**DENR Density-regulated protein in Gallus gallus**

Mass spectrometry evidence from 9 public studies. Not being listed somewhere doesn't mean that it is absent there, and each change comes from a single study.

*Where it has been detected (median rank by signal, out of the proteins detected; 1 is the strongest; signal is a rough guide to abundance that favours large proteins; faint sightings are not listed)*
brain — rank 1100 of 6300 (1 study)
midbrain — rank 1600 of 5800 (1 study)
DF-1 cells (Gallus gallus with Infectious bursal disease virus) — rank 1200 of 2900 (1 study)
liver — rank 1600 of 5300 (1 study)
upper beak epithelium — rank 900 of 1500 (1 study)
DF-1 cells — rank 1200 of 2800 (1 study)
egg tooth — rank 910 of 1400 (1 study)
DT40 cells — rank 1800 of 5100 (2 studies, 1700 to 1900)
bursa of Fabricius (Gallus gallus with Reticuloendotheliosis virus) — rank 2300 of 5600 (1 study)

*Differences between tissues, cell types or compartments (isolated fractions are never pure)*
migrasomes (trypsin) vs cell body, in Gallus gallus embryo cells: 1.4-fold lower (n=2)